## Xylb, Xylulose kinase in Mus musculus

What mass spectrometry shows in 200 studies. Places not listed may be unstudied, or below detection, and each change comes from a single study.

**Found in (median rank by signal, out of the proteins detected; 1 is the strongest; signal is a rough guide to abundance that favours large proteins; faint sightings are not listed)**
* kidney tubules	rank 470 of 6100 (2 studies, 410 to 540)
* kidney	rank 450 of 4600 (29 studies, middle half 320 to 600)
* liver	rank 730 of 4500 (95 studies, middle half 600 to 900)
* glomerulus	rank 930 of 5100 (4 studies, 190 to 3800)
* kidney cortex	rank 620 of 1700 (2 studies, 220 to 1000)
* kidney (Mus musculus with Mouse kidney parvovirus)	rank 760 of 2100 (1 study)
* hepatocytes	rank 1100 of 3900 (5 studies, 610 to 2600)
* reprogrammed hepatocytes	rank 1100 of 3800 (1 study)
* primary hepatocytes	rank 1400 of 4900 (2 studies, 970 to 1800)
* urine	rank 880 of 2000 (1 study)
* IMG microglial cells	rank 2300 of 8100 (1 study)
* intestinal crypts	rank 1900 of 4100 (1 study)
* AML12 cells	rank 2400 of 5800 (2 studies, 2000 to 2800)
* blastocyst	rank 2300 of 5200 (2 studies, 1800 to 2800)
* lens fiber cells	rank 1600 of 2300 (1 study)
* BV-2 cells	rank 2900 of 7100 (2 studies, 1700 to 4100)
* kidney glomerulus	rank 3200 of 8800 (1 study)
* late 2-cell embryo	rank 2500 of 5200 (2 studies, 2400 to 2700)
* immortalized bone marrow-derived macrophages	rank 2800 of 6300 (1 study)
* quadriceps muscle	rank 2300 of 4000 (1 study)
* forebrain	rank 3200 of 7600 (1 study)
* MIN6 cells	rank 2000 of 3000 (1 study)
* intestinal organoids	rank 2700 of 5300 (2 studies, 2500 to 3000)
* MH22a cells	rank 3000 of 6300 (1 study)
* microglia	rank 3100 of 6300 (7 studies, 2800 to 4100)
* cortex	rank 3200 of 6700 (1 study)
* late 1-cell embryo	rank 2900 of 5200 (2 studies, 2400 to 3300)
* spermatocytes	rank 3300 of 7000 (1 study)
* CGR8 cells	rank 3100 of 6000 (1 study)
* ML-1 cells	rank 3500 of 7000 (1 study)
* brain endothelial cells	rank 3600 of 7200 (1 study)
* lung	rank 3500 of 7100 (2 studies, 2500 to 4600)
* Paneth cells	rank 2900 of 4600 (1 study)
* MII oocytes	rank 3100 of 5200 (2 studies, 2600 to 3500)
* Paneth cells (Mus musculus with Salmonella enterica)	rank 2900 of 4600 (1 study)
* testis	rank 4100 of 8400 (5 studies, 3100 to 7000)
* Ba/F3 cells	rank 3400 of 5700 (1 study)
* iKras PDAC cells	rank 3300 of 5100 (1 study)
* cancer-associated fibroblasts	rank 3500 of 5500 (1 study)
* pancreas	rank 4100 of 7400 (2 studies, 3800 to 4400)
* astrocytes	rank 3800 of 6200 (1 study)
* spermatogonia	rank 4200 of 7300 (1 study)
* subcutaneous adipose tissue	rank 4600 of 8700 (1 study)
* embryonic fibroblasts	rank 4400 of 7700 (1 study)
* visceral adipose tissue	rank 4700 of 8700 (1 study)
* spinal cord stem cell cultures	rank 4400 of 7700 (1 study)
* hippocampus	rank 4400 of 7600 (2 studies, 3700 to 5100)
* embryonic stem cells	rank 3800 of 5700 (4 studies, 930 to 4900)
* spleen	rank 4800 of 8800 (2 studies, 4300 to 5200)
* pancreatic islets	rank 3900 of 5900 (3 studies, 3800 to 5100)
* brain	rank 4700 of 8400 (2 studies, 2800 to 6500)
* stomach	rank 4400 of 7400 (2 studies, 3800 to 5000)
* pancreatic cancer cells	rank 4300 of 7100 (1 study)
* glomeruli	rank 5200 of 9700 (1 study)
* RAW264.7 cells	rank 4200 of 6200 (1 study)
* large intestine	rank 4700 of 7300 (1 study)
* intestine	rank 4800 of 7600 (3 studies, 2300 to 5100)
* B16-F10 cells	rank 4800 of 7400 (1 study)
* colon epithelial cells	rank 4900 of 7700 (1 study)
* round spermatids	rank 4900 of 7000 (1 study)
* retina	rank 5000 of 7300 (1 study)
* primary neurons	rank 5600 of 9200 (1 study)
* bone marrow-derived macrophages	rank 5300 of 8000 (2 studies, 4900 to 5600)
* brown adipose tissue	rank 5400 of 7900 (1 study)
* posterior presomitic mesoderm	rank 5300 of 7800 (1 study)

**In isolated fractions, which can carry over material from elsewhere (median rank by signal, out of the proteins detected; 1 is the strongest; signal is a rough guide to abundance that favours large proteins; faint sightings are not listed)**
* kidney, nuclear extract	rank 350 of 7200 (1 study)
* liver, extracellular matrix	rank 370 of 2800 (1 study)
* liver, nuclear extract	rank 670 of 6500 (1 study)
* liver, cytoplasm	rank 710 of 6600 (1 study)
* liver, post-nuclear supernatant	rank 610 of 3800 (1 study)
* kidney, extracted fraction	rank 490 of 2300 (1 study)
* liver, membranes	rank 770 of 3500 (1 study)

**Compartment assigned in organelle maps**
* cytoplasm	liver

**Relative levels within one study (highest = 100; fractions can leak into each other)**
* kidney 100, liver 58, brain 11
* kidney 100
* 8-cell embryo 100, morula 99, 4-cell embryo 96, blastocyst 93, down to MII oocytes 49
* microglia 100, BV-2 cells 51, cultured microglia 15
* kidney 100, liver 49, brain 13
* kidney 100, liver 51, large intestine 6, stomach 6, down to brain 4
* fractions of neural stem cells: cytosol 100, whole 53, nucleus 22

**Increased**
* mTOR inhibitor (5 days) vs normal E4.5 — single pre-implantation mouse embryos — 2.6× (n=4)
* 2i + LIF medium vs serum + LIF medium — 46C mouse embryonic stem cells — 1.5× (n=2)
* differentiated enterocyte-like state (Wnt inhibition with IWP-2) vs crypt-like state (Wnt stimulation with CHIR99021) — mini-gut organoids grown from mouse Lgr5+ intestinal stem cells in Matrigel — 1.7× (n=3)
* differentiated (Wnt inhibition, IWP-2) vs crypt-like (Wnt stimulation, CHIR99021) — mini-gut organoids grown in Matrigel from mouse Lgr5+ intestinal stem cells — 1.7× (n=3)
* 4 weeks vs 1 week of age — kidney of C57BL/6J mice — 2.5× (n=10)
* 4 weeks vs 1 week of age — liver of C57BL/6J mice — 1.9× (n=10)
* lanifibranor (30 mg/kg, 21 days) vs vehicle — liver of female Lal-/- (lysosomal acid lipase-deficient) mice — 1.8× (n=4)
* 450 mOsm/l medium vs 350 mOsm/l control, both at 37 °C — quiescent primary lung fibroblasts from mice, grown to confluence in culture — 1.3× (n=2)
* 24 h 2D culture of primary hepatocytes vs whole liver — primary hepatocytes isolated from liver of adult male C57BL/6NTac mice and 2D-cultured vs liver of adult male C57BL/6NTac mice — 2.3× (n=8)
* round spermatids vs late diplotene spermatocytes — sorted male germ cells from mouse testis — 1.5× (n=3)

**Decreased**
* Ybx1 shRNA knockdown vs non-targeting shRNA — mouse Ba/F3 pro-B cells expressing JAK2 V617F — 1.5× (n=4)
* L-carnitine vs none, both under mTOR inhibitor for 5 days — single pre-implantation mouse embryos — 2.1× (n=4)
* Hpb infection (day 14) vs naive, in control mice — duodenum of adult MCPT5WT x ST2f/f littermate control mice — 1.5× (n=4)
* Hpb infection (day 14) vs naive, in mast cell ST2 cKO mice — duodenum of adult MCPT5Cre x ST2f/f mast cell ST2 conditional knockout mice — 1.7× (n=4)
* CYLD-deficient vs wild-type, day 3 of reprogramming — mouse embryonic fibroblasts and early iPSC colonies during reprogramming with Yamanaka factors — 1.8× (n=3)
* CYLD-deficient vs wild-type, day 4 of reprogramming — mouse embryonic fibroblasts and early iPSC colonies during reprogramming with Yamanaka factors — 1.5× (n=3)
* wild-type Citrobacter rodentium infection vs uninfected — intestinal epithelial cells isolated from the colon of mice — 1.9× (n=2)
* unilateral ureteral obstruction vs sham operation — kidney of adult mice — 7.5× (n=5)
* Pkd1nl/nl vs wild type — extracted fraction of kidneys from mice — 3.1× (n=4)
* Slc6a6 (TauT) knockout vs wild type — Lin-negative leukemia stem cells sorted from spleens of leukemic mice — 1.9× (n=5)
* DEN-induced tumor vs saline-treated liver — mitochondria isolated from liver of adult C3H/HeJ mice — 2.6× (n=8)
* DEN-induced tumor vs nontumor tissue of DEN-treated mice — mitochondria isolated from liver of adult C3H/HeJ mice — 1.9× (n=9)
* CCl4 vs olive oil control — liver of male C57BL/6 mice — 1.4× (n=3)
* MYC-driven hepatocellular carcinoma (MYC on) vs normal liver (MYC off) — liver of LAP-tTA/tetO-MYC mice — 4.1× (n=9)
* Lrrc58 knockdown vs scramble shRNA — liver of adult male C57BL/6J mice — 1.4× (n=7)
* APP NL-G-F knock-in vs wild type, 12 months old — CD11b-positive microglia isolated from cerebrum of mice — 1.6× (n=3)

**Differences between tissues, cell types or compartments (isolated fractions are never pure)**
* kidney vs brain — Mus musculus — 9× higher (n=2)
* kidney vs brain — Mus musculus — 7.6× higher (n=2)
* kidney vs liver, ZT4 — Mus musculus nuclear extract — 2× higher (n=3)
* kidney vs liver, ZT7 — Mus musculus nuclear extract — 2.5× higher (n=3)
* kidney vs liver, ZT10 — Mus musculus nuclear extract — 1.8× higher (n=3)
* liver vs brain — Mus musculus — 5.3× higher (n=2)
* liver vs brain — Mus musculus — 3.7× higher (n=2)
* lung vs kidney — Mus musculus — quantified only in kidney (n=3)
* lung vs liver, ZT7 — Mus musculus nuclear extract — 23× lower (n=3)
* lung vs liver, ZT10 — Mus musculus nuclear extract — 27× lower (n=3)
* nucleus vs cytosol — mouse neural stem cells — 4.7× lower (n=4)